Title: Proteins in formalin-fixed normal human pancreas tissue (rows 1–234 of 2580)

Normal human pancreas was taken from archived formalin-fixed, paraffin-embedded (FFPE) tissue blocks, cut into sections, dewaxed and lysed to extract proteins. Most of the pancreas consists of acinar cells, which make and secrete digestive enzymes. Ducts, islets, blood vessels and connective tissue make up the rest.

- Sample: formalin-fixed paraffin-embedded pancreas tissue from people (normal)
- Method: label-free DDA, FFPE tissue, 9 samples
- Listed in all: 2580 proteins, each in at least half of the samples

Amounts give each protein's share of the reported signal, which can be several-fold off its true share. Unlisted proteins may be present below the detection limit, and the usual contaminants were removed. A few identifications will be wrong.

Rank	Gene	Description	Share (ppm)
1	PNLIP	Pancreatic triacylglycerol lipase	25000
2	CPA1	Carboxypeptidase A1	23000
3	CPB1	Carboxypeptidase B	21000
4	AMY2A	Pancreatic alpha-amylase	19000
5	ACTB	Actin, cytoplasmic 1	17000
6	HBB	Hemoglobin subunit beta	17000
7	ALB	Albumin	16000
8	P4HB	Protein disulfide-isomerase	14000
9	HBA1	Hemoglobin subunit alpha	14000
10	CEL	Bile salt-activated lipase	12000
11	GATM	Glycine amidinotransferase, mitochondrial	11000
12	EEF1A1	Elongation factor 1-alpha 1	11000
13	HSPA5	Endoplasmic reticulum chaperone BiP	9800
14	H4C1	Histone H4	9500
15	KRT8	Keratin, type II cytoskeletal 8	9400
16	HSP90B1	Endoplasmin	8600
17	KRT18	Keratin, type I cytoskeletal 18	7900
18	PDIA2	Protein disulfide-isomerase A2	7800
19	CTRB2	Chymotrypsinogen B2	7500
20	RRBP1	Ribosome-binding protein 1	7500
21	EEF2	Elongation factor 2	7100
22	VIM	Vimentin	6900
23	CELA3A	Chymotrypsin-like elastase family member 3A	6800
24	PRSS3	trypsin	6600
25	H2BC18/H2BC14/H2BC15	Histone H2B type 2-F	6300
26	ANXA4	Annexin A4	5900
27	H2AC14/H2AC12/H2AJ/…	Histone H2A type 1-J	5800
28	CPA2	Carboxypeptidase A2	5500
29	H3-3A/H3-5	Histone H3.3	5200
30	ALDH1A1	Aldehyde dehydrogenase 1A1	4800
31	PDIA3	Protein disulfide-isomerase A3	4800
32	PDIA4	Protein disulfide-isomerase A4	4700
33	TUBB4B	Tubulin beta-4B chain	4700
34	PNLIPRP2	Pancreatic lipase-related protein 2	4500
35	TUBA1C	Tubulin alpha-1C chain	4400
36	ATP5F1B	ATP synthase F(1) complex subunit beta, mitochondrial	4400
37	CLPS	Colipase	4200
38	PDIA6	Protein disulfide-isomerase A6	4000
39	CELA2A	Chymotrypsin-like elastase family member 2A	3800
40	PRSS1	Serine protease 1	3700
41	GAPDH	Glyceraldehyde-3-phosphate dehydrogenase	3700
42	CTRC	Chymotrypsin-C	3600
43	EPHX1	Epoxide hydrolase 1	3600
44	SND1	Staphylococcal nuclease domain-containing protein 1	3500
45	PPIB	Peptidyl-prolyl cis-trans isomerase B	3500
46	RPS3	Small ribosomal subunit protein uS3	3500
47	ATP5F1A	ATP synthase F(1) complex subunit alpha, mitochondrial	3200
48	PEBP1	Phosphatidylethanolamine-binding protein 1	3200
49	PRDX4	Peroxiredoxin-4	3200
50	RPL4	Large ribosomal subunit protein uL4	3100
51	GSTA2	Glutathione S-transferase A2	3100
52	MYH9	Myosin-9	3100
53	TKT	Transketolase	3100
54	PRSS2	Trypsin-2	3100
55	CLTC	Clathrin heavy chain 1	3000
56	LMNA	Prelamin-A/C	3000
57	RPSA	Small ribosomal subunit protein uS2	3000
58	RPS4X	Small ribosomal subunit protein eS4, X isoform	3000
59	TPI1	Triosephosphate isomerase	2900
60	ABAT	4-aminobutyrate aminotransferase, mitochondrial	2900
61	RPS9	Small ribosomal subunit protein uS4	2800
62	MDH2	Malate dehydrogenase, mitochondrial	2700
63	RPN1	Dolichyl-diphosphooligosaccharide--protein glycosyltransferase subunit 1	2700
64	RPN2	Dolichyl-diphosphooligosaccharide--protein glycosyltransferase subunit 2	2700
65	HSPA8	Heat shock cognate 71 kDa protein	2700
66	HYOU1	Hypoxia up-regulated protein 1	2700
67	RPL6	Large ribosomal subunit protein eL6	2600
68	HDLBP	Vigilin	2600
69	RPL7	Large ribosomal subunit protein uL30	2500
70	ACTN4	Alpha-actinin-4	2500
71	COL6A3	Collagen alpha-3(VI) chain	2500
72	YWHAE	14-3-3 protein epsilon	2500
73	GP2	Pancreatic secretory granule membrane major glycoprotein GP2	2500
74	EEF1G	Elongation factor 1-gamma	2500
75	PGK1	Phosphoglycerate kinase 1	2500
76	PKM	Pyruvate kinase PKM	2400
77	H1-4	Histone H1.4	2400
78	HEL-S-113	D-3-phosphoglycerate dehydrogenase	2400
79	IDH2	Isocitrate dehydrogenase [NADP], mitochondrial	2400
80	ACAT1	Acetyl-CoA acetyltransferase, mitochondrial	2300
81	ANXA5	Annexin A5	2300
82	ACTC1/ACTA1/ACTG2	Actin, alpha cardiac muscle 1	2300
83	RPL13	Large ribosomal subunit protein eL13	2300
84	HSPD1	60 kDa heat shock protein, mitochondrial	2300
85	PPIA	Peptidyl-prolyl cis-trans isomerase A	2300
86	RPS2	Small ribosomal subunit protein uS5	2200
87	CELA3B	Chymotrypsin-like elastase family member 3B	2200
88	RPS3A	Small ribosomal subunit protein eS1	2100
89	CTNNB1	Catenin beta-1	2100
90	RPL7A	Large ribosomal subunit protein eL8	2100
91	DYNC1H1	Cytoplasmic dynein 1 heavy chain 1	2100
92	CALR	Calreticulin	2100
93	HSP90AB1	Heat shock protein HSP 90-beta	2000
94	VCP	Transitional endoplasmic reticulum ATPase	2000
95	ANXA2	Annexin A2	2000
96	ALDH1L2	Mitochondrial 10-formyltetrahydrofolate dehydrogenase	2000
97	RACK1	Small ribosomal subunit protein RACK1	2000
98	REG1A	Lithostathine-1-alpha	2000
99	KRT19	Keratin, type I cytoskeletal 19	2000
100	RPS18	Small ribosomal subunit protein uS13	1900
101	RPL3	Large ribosomal subunit protein uL3	1900
102	GANAB	Neutral alpha-glucosidase AB	1900
103	RPLP0	Large ribosomal subunit protein uL10	1900
104	ALDOA	Fructose-bisphosphate aldolase A	1800
105	RPS20	Small ribosomal subunit protein uS10	1800
106	HNRNPA2B1	Heterogeneous nuclear ribonucleoproteins A2/B1	1700
107	RPL18	Large ribosomal subunit protein eL18	1700
108	CANX	Calnexin	1700
109	ACO2	Aconitate hydratase, mitochondrial	1700
110	SLC25A5	ADP/ATP translocase 2	1700
111	HNRNPK	Heterogeneous nuclear ribonucleoprotein K	1700
112	HSPB1	Heat shock protein beta-1	1700
113	RPS13	Small ribosomal subunit protein uS15	1700
114	FLNA	Filamin-A	1700
115	RPL8	Large ribosomal subunit protein uL2	1700
116	RPS16	Small ribosomal subunit protein uS9	1700
117	SPTAN1	Spectrin alpha chain, non-erythrocytic 1	1600
118	RPS27A	Ubiquitin-ribosomal protein eS31 fusion protein	1600
119	RPL23A	Large ribosomal subunit protein uL23	1600
120	RPS11	Small ribosomal subunit protein uS17	1600
121	LDHB	L-lactate dehydrogenase B chain	1600
122	PLEC	Plectin	1600
123	EIF5A/EIF5AL1	Eukaryotic translation initiation factor 5A-1	1600
124	ADH1B	All-trans-retinol dehydrogenase [NAD(+)] ADH1B	1600
125	ENO1	Alpha-enolase	1600
126	SERPINB1	Leukocyte elastase inhibitor	1500
127	PRDX1	Peroxiredoxin-1	1500
128	TUFM	Elongation factor Tu, mitochondrial	1500
129	HEL-214	Epididymis luminal protein 214	1500
130	RPS8	Small ribosomal subunit protein eS8	1500
131	RPL5	Large ribosomal subunit protein uL18	1500
132	RPS7	Small ribosomal subunit protein eS7	1500
133	PRDX6	Peroxiredoxin-6	1500
134	GDI2	Rab GDP dissociation inhibitor beta	1500
135	GSTP1	Glutathione S-transferase P	1500
136	AMY2B	Alpha-amylase 2B	1400
137	PRDX2	Peroxiredoxin-2	1400
138	COPA	Coatomer subunit alpha	1400
139	TF	Serotransferrin	1400
140	RPS14	Small ribosomal subunit protein uS11	1400
141	NME2	Nucleoside diphosphate kinase B	1400
142	RPL10A	Large ribosomal subunit protein uL1	1400
143	H3-7	Histone H3-7	1300
144	SPTBN1	Spectrin beta chain, non-erythrocytic 1	1300
145	LRRC59	Leucine-rich repeat-containing protein 59	1300
146	RPS19	Small ribosomal subunit protein eS19	1300
147	EIF4A2	Eukaryotic initiation factor 4A-II	1300
148	RPS15A	Small ribosomal subunit protein uS8	1300
149	ANXA6	Annexin A6	1300
150	LDHA	L-lactate dehydrogenase A chain	1200
151	AKR1A1	Aldo-keto reductase family 1 member A1	1200
152	RPL31	Large ribosomal subunit protein eL31	1200
153	FLNB	Filamin-B	1200
154	GFPT1	Glutamine--fructose-6-phosphate aminotransferase [isomerizing] 1	1200
155	SARDH	Sarcosine dehydrogenase	1200
156	FKBP11	Peptidyl-prolyl cis-trans isomerase FKBP11	1200
157	RPL14	Large ribosomal subunit protein eL14	1200
158	HSPG2	Basement membrane-specific heparan sulfate proteoglycan core protein	1100
159	VARS1	Valine--tRNA ligase	1100
160	RPL15	Large ribosomal subunit protein eL15	1100
161	SYCN	Syncollin	1100
162	LMAN1	Protein ERGIC-53	1100
163	UBA1	Ubiquitin-like modifier-activating enzyme 1	1100
164	HNRNPM	Heterogeneous nuclear ribonucleoprotein M	1100
165	FBN1	Fibrillin-1	1100
166	RPL27A	Large ribosomal subunit protein uL15	1100
167	RPS25	Small ribosomal subunit protein eS25	1100
168	RPL23	Large ribosomal subunit protein uL14	1100
169	RPL9	Large ribosomal subunit protein uL6	1100
170	RPL10	Large ribosomal subunit protein uL16	1100
171	CCT2	T-complex protein 1 subunit beta	1100
172	HADHA	Trifunctional enzyme subunit alpha, mitochondrial	1100
173	PARK7	Parkinson disease protein 7	1100
174	RPS5	Small ribosomal subunit protein uS7	1000
175	EEF1D	Elongation factor 1-delta	1000
176	IQGAP1	Ras GTPase-activating-like protein IQGAP1	1000
177	RPL12	Large ribosomal subunit protein uL11	1000
178	ATP1A1	Sodium/potassium-transporting ATPase subunit alpha-1	1000
179	B4DVJ0	Glucose-6-phosphate isomerase	1000
180	ALDH6A1	Methylmalonate-semialdehyde/malonate-semialdehyde dehydrogenase [acylating], mitochondrial	1000
181	HSP90AA1	Heat shock protein HSP 90-alpha	1000
182	DDOST	Dolichyl-diphosphooligosaccharide--protein glycosyltransferase 48 kDa subunit	1000
183	GLUD1	Glutamate dehydrogenase 1, mitochondrial	1000
184	RPL17	Large ribosomal subunit protein uL22	1000
185	ACADVL	Very long-chain specific acyl-CoA dehydrogenase, mitochondrial	1000
186	CNDP2	Cytosolic non-specific dipeptidase	990
187	PSAT1	Phosphoserine aminotransferase	990
188	HSPA1B/HSPA1A	Heat shock 70 kDa protein 1B	990
189	EPRS1	Bifunctional glutamate/proline--tRNA ligase	980
190	HSPA6/HSPA7	Heat shock 70 kDa protein 6	970
191	RPS12	Small ribosomal subunit protein eS12	970
192	CKAP4	Cytoskeleton-associated protein 4	970
193	STT3A	Dolichyl-diphosphooligosaccharide--protein glycosyltransferase subunit STT3A	960
194	RPS6	Small ribosomal subunit protein eS6	960
195	HSPA9	Stress-70 protein, mitochondrial	960
196	PRKDC	DNA-dependent protein kinase catalytic subunit	960
197	VCL	Vinculin	960
198	ERP27	Endoplasmic reticulum resident protein 27	960
199	PGM1	Phosphoglucomutase-1	940
200	COPB1	Coatomer subunit beta	930
201	RPL21	Large ribosomal subunit protein eL21	920
202	RPLP2	Large ribosomal subunit protein P2	900
203	HNRNPU	Heterogeneous nuclear ribonucleoprotein U	900
204	PLA2G1B	Phospholipase A2	900
205	MSN	Moesin	890
206	ACO1	Cytoplasmic aconitate hydratase	890
207	PGAM1	Phosphoglycerate mutase 1	890
208	COL6A1	Collagen alpha-1(VI) chain	880
209	PCK2	Phosphoenolpyruvate carboxykinase [GTP], mitochondrial	880
210	C3	Complement C3	870
211	RPL22	Large ribosomal subunit protein eL22	860
212	PRDX5	Peroxiredoxin-5, mitochondrial	860
213	XRCC6	X-ray repair cross-complementing protein 6	860
214	SFPQ	Splicing factor, proline- and glutamine-rich	850
215	CRYZ	Quinone oxidoreductase	850
216	COPB2	Coatomer subunit beta'	840
217	COPG1	Coatomer subunit gamma-1	830
218	PHB2	Prohibitin-2	830
219	SEC31A	Protein transport protein Sec31A	820
220	RPL32	Large ribosomal subunit protein eL32	820
221	PABPC1	Polyadenylate-binding protein 1	820
222	AARS1	Alanine--tRNA ligase, cytoplasmic	820
223	FGB	Fibrinogen beta chain	810
224	NIBAN1	Protein Niban 1	800
225	RPL27	Large ribosomal subunit protein eL27	800
226	TLN1	Talin-1	780
227	AHCY	Adenosylhomocysteinase	780
228	GOT2	Aspartate aminotransferase, mitochondrial	780
229	RPL19	Large ribosomal subunit protein eL19	780
230	ACTN1	Alpha-actinin-1	770
231	YWHAZ	14-3-3 protein zeta/delta	770
232	HNRNPA3	Heterogeneous nuclear ribonucleoprotein A3	770
233	RPL26	Large ribosomal subunit protein uL24	770
234	IQGAP2	Ras GTPase-activating-like protein IQGAP2	760

Digestive enzymes made by acinar cells lead the list: pancreatic lipase, carboxypeptidases A1 and B, alpha-amylase, chymotrypsinogen B2, elastases and trypsin. Endoplasmic reticulum folding proteins that support this secretion are also abundant, including several protein disulfide-isomerases, BiP and endoplasmin. Hemoglobin and albumin come from blood held in the tissue.